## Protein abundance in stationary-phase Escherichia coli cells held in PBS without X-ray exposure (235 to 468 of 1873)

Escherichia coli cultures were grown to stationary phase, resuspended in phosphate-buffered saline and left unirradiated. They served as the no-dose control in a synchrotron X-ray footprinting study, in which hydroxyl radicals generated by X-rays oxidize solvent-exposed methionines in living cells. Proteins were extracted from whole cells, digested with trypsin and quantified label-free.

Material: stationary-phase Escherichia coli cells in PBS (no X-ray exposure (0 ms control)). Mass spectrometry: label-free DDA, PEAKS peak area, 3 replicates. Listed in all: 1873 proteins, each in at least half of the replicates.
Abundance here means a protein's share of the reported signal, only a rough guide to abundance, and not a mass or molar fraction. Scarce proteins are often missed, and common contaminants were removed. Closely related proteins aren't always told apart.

rank	gene	protein_name	amount (%)
235	mreB	Cell shape-determining protein MreB	0.089
236	gcvT	Aminomethyltransferase	0.088
237	ptsG	PTS system glucose-specific EIICB component	0.086
238	ftsZ	Cell division protein FtsZ	0.086
239	accA	Acetyl-coenzyme A carboxylase carboxyl transferase subunit alpha	0.086
240	uxaC	Uronate isomerase	0.086
241	putA	Bifunctional protein PutA	0.085
242	rplY	Large ribosomal subunit protein bL25	0.084
243	glmM	Phosphoglucosamine mutase	0.084
244	guaA	GMP synthase [glutamine-hydrolyzing]	0.083
245	ygfZ	tRNA-modifying protein YgfZ	0.083
246	purB	Adenylosuccinate lyase	0.082
247	pgm	Phosphoglucomutase	0.08
248	sthA	Soluble pyridine nucleotide transhydrogenase	0.079
249	tsx	Nucleoside-specific channel-forming protein Tsx	0.079
250	ihfB	Integration host factor subunit beta	0.079
251	gltX	Glutamate--tRNA ligase	0.079
252	pheS	Phenylalanine--tRNA ligase alpha subunit	0.078
253	rbsD	D-ribose pyranase	0.078
254	ahpF	Alkyl hydroperoxide reductase subunit F	0.076
255	asnB	Asparagine synthetase B [glutamine-hydrolyzing]	0.075
256	ppiD	Periplasmic chaperone PpiD	0.075
257	hflC	Modulator of FtsH protease HflC	0.073
258	bipA	Large ribosomal subunit assembly factor BipA	0.073
259	deoC	Deoxyribose-phosphate aldolase	0.072
260	rpmC	Large ribosomal subunit protein uL29	0.072
261	cra	Catabolite repressor/activator	0.071
262	fabD	Malonyl CoA-acyl carrier protein transacylase	0.071
263	acs	Acetyl-coenzyme A synthetase	0.071
264	hfq	RNA-binding protein Hfq	0.071
265	dkgA	Methylglyoxal reductase DkgA	0.07
266	pepQ	Xaa-Pro dipeptidase	0.07
267	kdsA	2-dehydro-3-deoxyphosphooctonate aldolase	0.069
268	glyQ	Glycine--tRNA ligase alpha subunit	0.069
269	mglB	D-galactose/methyl-galactoside binding periplasmic protein MglB	0.069
270	fldA	Flavodoxin 1	0.069
271	glcB	Malate synthase G	0.068
272	preT	NAD-dependent dihydropyrimidine dehydrogenase subunit PreT	0.068
273	accC	Biotin carboxylase	0.068
274	glnS	Glutamine--tRNA ligase	0.068
275	hisS	Histidine--tRNA ligase	0.068
276	clpP	ATP-dependent Clp protease proteolytic subunit	0.067
277	sspA	Stringent starvation protein A	0.067
278	purT	Formate-dependent phosphoribosylglycinamide formyltransferase	0.067
279	iscS	Cysteine desulfurase IscS	0.067
280	ompR	DNA-binding dual transcriptional regulator OmpR	0.066
281	zapG	Z-ring associated protein G	0.066
282	nuoF	NADH-quinone oxidoreductase subunit F	0.066
283	tabA	Toxin-antitoxin biofilm protein TabA	0.065
284	osmY	Osmotically-inducible protein Y	0.064
285	rpoD	RNA polymerase sigma factor RpoD	0.064
286	cyoA	Cytochrome bo(3) ubiquinol oxidase subunit 2	0.064
287	tcyJ	L-cystine-binding protein TcyJ	0.064
288	mipA	MltA-interacting protein	0.064
289	pepB	Peptidase B	0.063
290	yfcZ	UPF0381 protein YfcZ	0.063
291	ycaC	Probable hydrolase YcaC	0.063
292	mdtF	Multidrug resistance protein MdtF	0.062
293	rpsU	Small ribosomal subunit protein bS21	0.062
294	mdoG	Glucans biosynthesis protein G	0.062
295	prfB	Peptide chain release factor 2	0.061
296	nusG	Transcription termination/antitermination protein NusG	0.061
297	gmhA	Phosphoheptose isomerase	0.061
298	cbpA	Curved DNA-binding protein	0.061
299	topA	DNA topoisomerase 1	0.06
300	ispG	4-hydroxy-3-methylbut-2-en-1-yl diphosphate synthase (flavodoxin)	0.06
301	recA	Protein RecA	0.059
302	ybaB	Nucleoid-associated protein YbaB	0.059
303	yajQ	Nucleotide-binding protein YajQ	0.059
304	rpmE	Large ribosomal subunit protein bL31	0.059
305	gabD	Succinate-semialdehyde dehydrogenase [NADP(+)] GabD	0.059
306	add	Adenosine deaminase	0.058
307	rpsN	Small ribosomal subunit protein uS14	0.058
308	nrdB	Ribonucleoside-diphosphate reductase 1 subunit beta	0.058
309	ppiB	Peptidyl-prolyl cis-trans isomerase B	0.057
310	ybeZ	PhoH-like protein	0.057
311	cspE	Cold shock-like protein CspE	0.057
312	deoA	Thymidine phosphorylase	0.057
313	yaeH	UPF0325 protein YaeH	0.056
314	copA	Copper-exporting P-type ATPase	0.056
315	yajC	Sec translocon accessory complex subunit YajC	0.056
316	secB	Protein-export protein SecB	0.056
317	dadA	D-amino acid dehydrogenase	0.056
318	fabF	3-oxoacyl-[acyl-carrier-protein] synthase 2	0.056
319	gatA	PTS system galactitol-specific EIIA component	0.055
320	fkpA	FKBP-type peptidyl-prolyl cis-trans isomerase FkpA	0.055
321	otsA	Trehalose-6-phosphate synthase	0.055
322	rpmB	Large ribosomal subunit protein bL28	0.055
323	uspA	Universal stress protein A	0.055
324	dnaJ	Chaperone protein DnaJ	0.054
325	cydB	Cytochrome bd-I ubiquinol oxidase subunit 2	0.054
326	uspF	Universal stress protein F	0.054
327	surA	Chaperone SurA	0.053
328	purM	Phosphoribosylformylglycinamidine cyclo-ligase	0.053
329	fabZ	3-hydroxyacyl-[acyl-carrier-protein] dehydratase FabZ	0.053
330	hemL	Glutamate-1-semialdehyde 2,1-aminomutase	0.052
331	ndk	Nucleoside diphosphate kinase	0.052
332	lamB	Maltoporin	0.051
333	cysI	Sulfite reductase [NADPH] hemoprotein beta-component	0.051
334	fklB	FKBP-type 22 kDa peptidyl-prolyl cis-trans isomerase	0.051
335	dacC	D-alanyl-D-alanine carboxypeptidase DacC	0.051
336	uspE	Universal stress protein E	0.051
337	ydbK	Probable pyruvate-flavodoxin oxidoreductase	0.05
338	serC	Phosphoserine aminotransferase	0.05
339	pepA	Cytosol aminopeptidase	0.05
340	carB	Carbamoyl phosphate synthase large chain	0.049
341	ybgI	GTP cyclohydrolase 1 type 2 homolog	0.049
342	nadE	NH(3)-dependent NAD(+) synthetase	0.049
343	menB	1,4-dihydroxy-2-naphthoyl-CoA synthase	0.049
344	raiA	Ribosome-associated inhibitor A	0.049
345	slyD	FKBP-type peptidyl-prolyl cis-trans isomerase SlyD	0.049
346	zapB	Cell division protein ZapB	0.048
347	ybeL	Uncharacterized protein YbeL	0.048
348	dapA	4-hydroxy-tetrahydrodipicolinate synthase	0.048
349	hchA	Protein/nucleic acid deglycase HchA	0.048
350	bcp	Peroxiredoxin Bcp	0.048
351	acrA	Multidrug efflux pump subunit AcrA	0.047
352	gltB	Glutamate synthase [NADPH] large chain	0.047
353	rpmG	Large ribosomal subunit protein bL33	0.047
354	asd	Aspartate-semialdehyde dehydrogenase	0.047
355	yggE	Uncharacterized protein YggE	0.047
356	pfkB	ATP-dependent 6-phosphofructokinase isozyme 2	0.046
357	ybiB	Uncharacterized protein YbiB	0.046
358	metK	S-adenosylmethionine synthase	0.046
359	lrp	Leucine-responsive regulatory protein	0.046
360	yidC	Membrane protein insertase YidC	0.046
361	accD	Acetyl-coenzyme A carboxylase carboxyl transferase subunit beta	0.046
362	plsB	Glycerol-3-phosphate acyltransferase	0.046
363	iadA	Isoaspartyl dipeptidase	0.046
364	lepA	Elongation factor 4	0.046
365	tdh	L-threonine 3-dehydrogenase	0.046
366	nfuA	Fe/S biogenesis protein NfuA	0.045
367	metQ	D-methionine-binding lipoprotein MetQ	0.045
368	ssb	Single-stranded DNA-binding protein	0.045
369	rpmA	Large ribosomal subunit protein bL27	0.045
370	pmbA	Metalloprotease PmbA	0.044
371	clpX	ATP-dependent Clp protease ATP-binding subunit ClpX	0.044
372	purF	Amidophosphoribosyltransferase	0.044
373	zwf	Glucose-6-phosphate 1-dehydrogenase	0.044
374	ydgH	Protein YdgH	0.044
375	tolB	Tol-Pal system protein TolB	0.043
376	minD	Septum site-determining protein MinD	0.043
377	rpoS	RNA polymerase sigma factor RpoS	0.043
378	bamB	Outer membrane protein assembly factor BamB	0.043
379	fdoG	Formate dehydrogenase-O major subunit	0.043
380	bamC	Outer membrane protein assembly factor BamC	0.043
381	qorA	Quinone oxidoreductase 1	0.043
382	hslO	33 kDa chaperonin	0.042
383	rnr	Ribonuclease R	0.042
384	fur	Ferric uptake regulation protein	0.042
385	ychF	Ribosome-binding ATPase YchF	0.042
386	pepP	Xaa-Pro aminopeptidase	0.042
387	thrA	Bifunctional aspartokinase/homoserine dehydrogenase 1	0.042
388	frdB	Fumarate reductase iron-sulfur subunit	0.042
389	fabH	Beta-ketoacyl-[acyl-carrier-protein] synthase III	0.042
390	manZ	PTS system mannose-specific EIID component	0.042
391	dcrB	Inner membrane lipoprotein DcrB	0.041
392	cnoX	Chaperedoxin	0.041
393	hemX	Protein HemX	0.041
394	speB	Agmatinase	0.041
395	yfhM	Alpha-2-macroglobulin	0.041
396	rhlB	ATP-dependent RNA helicase RhlB	0.04
397	treC	Trehalose-6-phosphate hydrolase	0.04
398	narG	Respiratory nitrate reductase 1 alpha chain	0.04
399	rnb	Exoribonuclease 2	0.04
400	efp	Elongation factor P	0.04
401	polA	DNA polymerase I	0.04
402	speA	Biosynthetic arginine decarboxylase	0.04
403	yegP	UPF0339 protein YegP	0.04
404	lptD	LPS-assembly protein LptD	0.04
405	aidB	Putative acyl-CoA dehydrogenase AidB	0.04
406	grxD	Glutaredoxin 4	0.04
407	pepT	Peptidase T	0.039
408	mtlA	PTS system mannitol-specific EIICBA component	0.039
409	proC	Pyrroline-5-carboxylate reductase	0.039
410	uspG	Universal stress protein UP12	0.039
411	maeA	NAD-dependent malic enzyme	0.039
412	ydfG	NADP-dependent 3-hydroxy acid dehydrogenase YdfG	0.038
413	glf	UDP-galactopyranose mutase	0.038
414	cyoB	Cytochrome bo(3) ubiquinol oxidase subunit 1	0.038
415	tyrS	Tyrosine--tRNA ligase	0.038
416	yccJ	Uncharacterized protein YccJ	0.038
417	frmA	S-(hydroxymethyl)glutathione dehydrogenase	0.037
418	trxB	Thioredoxin reductase	0.037
419	aroG	Phospho-2-dehydro-3-deoxyheptonate aldolase, Phe-sensitive	0.037
420	dacA	D-alanyl-D-alanine carboxypeptidase DacA	0.037
421	bamD	Outer membrane protein assembly factor BamD	0.037
422	ycfP	UPF0227 protein YcfP	0.037
423	ftnA	Bacterial non-heme ferritin	0.037
424	yebC	Probable transcriptional regulatory protein YebC	0.036
425	cpxR	Transcriptional regulatory protein CpxR	0.036
426	flu	Antigen 43	0.036
427	rpoZ	DNA-directed RNA polymerase subunit omega	0.036
428	galU	UTP--glucose-1-phosphate uridylyltransferase	0.035
429	gor	Glutathione reductase	0.035
430	rapA	RNA polymerase-associated protein RapA	0.035
431	yibN	Uncharacterized protein YibN	0.035
432	nrdD	Anaerobic ribonucleoside-triphosphate reductase	0.035
433	rmf	Ribosome modulation factor	0.035
434	dppA	Dipeptide-binding protein	0.034
435	oppA	Periplasmic oligopeptide-binding protein OppA	0.034
436	ghrB	Glyoxylate/hydroxypyruvate reductase B	0.034
437	mukB	Chromosome partition protein MukB	0.034
438	glpC	Anaerobic glycerol-3-phosphate dehydrogenase subunit C	0.034
439	cdd	Cytidine deaminase	0.034
440	yfbU	UPF0304 protein YfbU	0.034
441	cysJ	Sulfite reductase [NADPH] flavoprotein alpha-component	0.034
442	nfsB	Oxygen-insensitive NAD(P)H nitroreductase	0.034
443	rpmF	Large ribosomal subunit protein bL32	0.034
444	elbB	Glyoxalase ElbB	0.033
445	yajO	1-deoxyxylulose-5-phosphate synthase YajO	0.033
446	btuE	Thioredoxin/glutathione peroxidase BtuE	0.033
447	gdhA	NADP-specific glutamate dehydrogenase	0.033
448	atpH	ATP synthase subunit delta	0.033
449	potD	Spermidine/putrescine-binding periplasmic protein	0.033
450	pssA	CDP-diacylglycerol--serine O-phosphatidyltransferase PssA	0.033
451	uxuA	Mannonate dehydratase	0.032
452	hybC	Hydrogenase-2 large chain	0.032
453	hyaA	Hydrogenase-1 small chain	0.032
454	fbp	Fructose-1,6-bisphosphatase class 1	0.032
455	ompT	Protease 7	0.032
456	serA	D-3-phosphoglycerate dehydrogenase	0.032
457	selD	Selenide, water dikinase	0.032
458	hldE	Bifunctional protein HldE	0.032
459	tdcF	Putative reactive intermediate deaminase TdcF	0.032
460	yghA	Uncharacterized oxidoreductase YghA	0.031
461	hinT	Purine nucleoside phosphoramidase	0.031
462	secD	Protein translocase subunit SecD	0.031
463	cysP	Thiosulfate-binding protein	0.031
464	panC	Pantothenate synthetase	0.031
465	dld	Quinone-dependent D-lactate dehydrogenase	0.031
466	ldhA	D-lactate dehydrogenase	0.031
467	msyB	Acidic protein MsyB	0.031
468	curA	NADPH-dependent curcumin reductase	0.031